# Stard4 (StAR-related lipid transfer protein 4) in Mus musculus [Q99JV5]

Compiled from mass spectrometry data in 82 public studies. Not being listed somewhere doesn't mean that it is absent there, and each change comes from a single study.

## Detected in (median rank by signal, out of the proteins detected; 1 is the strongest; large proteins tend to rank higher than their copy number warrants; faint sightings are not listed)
paw skin | #1500 of 6900 (2 studies, 740 to 2200)
CD8+ T cells | #2300 of 7400 (4 studies, 2200 to 4800)
intestine | #1400 of 2600 (1 study)
intestinal crypts | #2000 of 4100 (1 study)
CGR8 cells | #2500 of 6000 (1 study)
activated B cells | #3100 of 7800 (2 studies, 2900 to 3200)
small intestine | #3000 of 6900 (1 study)
immortalized bone marrow-derived macrophages | #2700 of 5100 (1 study)
ileum | #3100 of 6100 (1 study)
colon epithelial cells | #3300 of 6800 (1 study)
CD4+ T cells | #3100 of 6100 (3 studies, 2900 to 5000)
jejunum | #3600 of 7600 (2 studies, 2900 to 4200)
spinal cord neural stem cells | #3000 of 5400 (1 study)
cytotoxic T cells | #3400 of 6600 (5 studies, 2200 to 4200)
T cells | #3600 of 7400 (1 study)
liver | #3300 of 5800 (27 studies, middle half 2400 to 3700)
embryonic fibroblasts | #3700 of 6900 (3 studies, 2700 to 6000)
distal colon | #3500 of 6000 (1 study)
proximal colon | #3600 of 5900 (1 study)
γδT17 cells | #3600 of 6100 (1 study)
BV-2 cells | #4400 of 8100 (1 study)
Ba/F3 cells | #3700 of 5700 (1 study)
pancreatic cancer organoids | #3600 of 5100 (1 study)
kidney | #4100 of 6800 (1 study)
colon | #5000 of 9400 (2 studies, 4200 to 5800)
spinal cord stem cell cultures | #4600 of 7700 (1 study)
Hepa 1-6 cells | #4800 of 7800 (1 study)
Th2 cells | #4800 of 7200 (2 studies, 4500 to 5100)
spermatocytes | #4700 of 7000 (1 study)
hepatocytes | #5100 of 7700 (2 studies, 4900 to 5300)

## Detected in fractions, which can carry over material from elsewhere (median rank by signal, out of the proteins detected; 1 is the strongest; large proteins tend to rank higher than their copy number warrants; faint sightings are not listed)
bone marrow, cytoplasm | #2300 of 8000 (1 study)

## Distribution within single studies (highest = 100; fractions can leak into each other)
paw skin 100, dorsal spinal cord 4, dorsal root ganglion 4, sciatic nerve 3

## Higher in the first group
LPS + IL-4 stimulation vs naive [primary B cells from mouse lymph nodes, activated in culture]: quantified only in LPS + IL-4 (n=3)
activated vs naive [primary B cells from mouse lymph nodes]: 9.3× (n=3)
LPS and IL-4 (24 h) vs naive [CD19+ B cells sorted from lymph nodes of adult C57BL/6 mice]: 6.2× (n=3)
TLR9 ligand added vs none, in Rock1 knockout B cells stimulated with anti-IgM and anti-CD40 [splenic CD23+ B cells from mice, purified and stimulated in vitro]: 1.3× (n=4)
anti-CD40 (40 h) vs naive [B cells purified from lymph nodes of adult C57BL/6 mice]: 5.3× (n=3)
anti-CD40 + IL-4 (40 h) vs naive [B cells purified from lymph nodes of adult C57BL/6 mice]: 8.6× (n=3)
anti-IgM (40 h) vs naive [B cells purified from lymph nodes of adult C57BL/6 mice]: 9.5× (n=3)
anti-IgM + anti-CD40 (40 h) vs naive [B cells purified from lymph nodes of adult C57BL/6 mice]: 17× (n=3); this study has 2 more such comparisons
mTOR inhibitor (5 days) vs normal E4.5 [single pre-implantation mouse embryos]: 2.7× (n=4)
CD3/CD28 stimulation for 48 h vs not stimulated, Foxk1 knockout [CD8+ T cells from wild-type mice]: 7.4× (n=4)
differentiated enterocyte-like state (Wnt inhibition with IWP-2) vs crypt-like state (Wnt stimulation with CHIR99021) [mini-gut organoids grown from mouse Lgr5+ intestinal stem cells in Matrigel]: 1.7× (n=3)
differentiated (Wnt inhibition, IWP-2) vs crypt-like (Wnt stimulation, CHIR99021) [mini-gut organoids grown in Matrigel from mouse Lgr5+ intestinal stem cells]: 1.7× (n=3)
NPLC0393 vs no NPLC0393, both with CCl4 [liver of male C57BL/6 mice]: 1.4× (n=3)
450 mOsm/l medium vs 350 mOsm/l control, both at 37 °C [quiescent primary lung fibroblasts from mice, grown to confluence in culture]: 1.5× (n=2)
IgE and IL-33 vs untreated [cultured primary mouse mast cells]: 2× (n=4)
IL-4 and IL-33 vs untreated [cultured primary mouse mast cells]: 2.6× (n=4)
IgE, IL-4 and IL-33 vs untreated [cultured primary mouse mast cells]: 2.2× (n=4)
Erk1 R84S vs wild-type Erk1, day 3 [NIH3T3 mouse fibroblast stable clones expressing human Erk1]: 2.4× (n=3)
Pkp2 conditional knockout vs control [right ventricle of mice]: 1.3× (n=5)
imiquimod with vehicle gel vs vehicle gel only [back skin of adult mice]: 2.6× (n=6)
fluvastatin pre-treatment vs none, both LPS + IL-4 in normal medium [splenic B cells from adult C57BL/6J mice]: 1.6× (n=4)
cholesterol-free vs normal medium, both LPS + IL-4 [splenic B cells from adult C57BL/6J mice]: 1.8× (n=4)

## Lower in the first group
Eif4a1 knockout vs wild type [splenic B cells from Cd23-cre mice activated for 24 h on CD40L-expressing feeder cells with IL-4]: 3× (n=3)
rapamycin vs no rapamycin, both with anti-IgM + anti-CD40 + IL-4 [primary B cells from mouse lymph nodes, activated in culture]: 3.4× (n=3)
MYCi361 vs untreated, both activated [primary B cells from mouse lymph nodes]: 1.6× (n=3)
Compound 27 Elovl1 inhibitor (7 days) vs vehicle [membrane fraction of bone marrow cells from INR leukemic mice co-cultured with bone marrow endothelial cells]: 2.4× (n=3)
C. rodentium-attached vs non-attached cells, wild-type infection at 6 dpi [EpCAM+ colonic epithelial cells sorted from distal colon of C57BL/6 mice]: 1.4× (n=3)
Usp30 knockout vs wild type, IL-2 maintained [in vitro activated cytotoxic T lymphocytes from mouse, maintained in IL-2]: 1.8× (n=4)
Usp30 knockout vs wild type, both restimulated with anti-CD3 for 4.5 h [in vitro activated cytotoxic T lymphocytes from mouse, maintained in IL-2]: 1.7× (n=4)
Lonp1 siRNA knockdown (48 h) vs non-targeting siRNA [immortalized mouse embryonic fibroblasts]: quantified only in control (n=3)
Clpp knockout plus Lonp1 knockdown vs control [immortalized mouse embryonic fibroblasts]: quantified only in control (n=3)
Lonp1 siRNA knockdown vs non-targeting siRNA, both in Clpp knockout cells [immortalized mouse embryonic fibroblasts]: quantified only in CLPP KO (n=3)
CLPP siRNA vs non-targeting control siRNA [mouse embryonic fibroblasts]: 1.9× (n=4)
Elp3 knockout vs control, both DMSO [mouse EPP2 pancreatic cancer cells with doxycycline-induced Cas9]: 1.6× (n=5)
Ctu1 knockout vs control, both with 50 nM rapamycin [mouse EPP2 pancreatic cancer cells with doxycycline-induced Cas9]: 2× (n=5)
Elp3 knockout vs control, both with 50 nM rapamycin [mouse EPP2 pancreatic cancer cells with doxycycline-induced Cas9]: 2.7× (n=5)
50 nM rapamycin (40 h) vs DMSO in Ctu1 knockout cells [mouse EPP2 pancreatic cancer cells with doxycycline-induced Cas9]: 1.9× (n=5)
50 nM rapamycin (40 h) vs DMSO in Elp3 knockout cells [mouse EPP2 pancreatic cancer cells with doxycycline-induced Cas9]: 2× (n=5)
2% cholesterol vs none, both Coasy ASO on CDAHFD [liver of mice]: 2.5× (n=6)
CCl4 vs olive oil control [liver of male C57BL/6 mice]: 1.5× (n=3)
high-fat diet vs normal chow diet [liver of mice]: 1.6× (n=8)
Neisseria OMVs (50 µg/mL, 24 h) vs PBS [mouse macrophages in culture]: 2.5× (n=3)
LPS (100 ng/ml, 24 h) vs untrained [macrophages differentiated in culture from mouse Hoxb8 progenitors with M-CSF]: 3.3× (n=4)
poly(I:C) (10 µg/ml, 24 h) vs untrained [macrophages differentiated in culture from mouse Hoxb8 progenitors with M-CSF]: 3.5× (n=4)
round spermatids vs late diplotene spermatocytes [sorted male germ cells from mouse testis]: 4.3× (n=3)
zygotene vs leptotene spermatocytes [sorted male germ cells from mouse testis]: 7.8× (n=3)
early pachytene vs zygotene spermatocytes [sorted male germ cells from mouse testis]: 1.6× (n=3)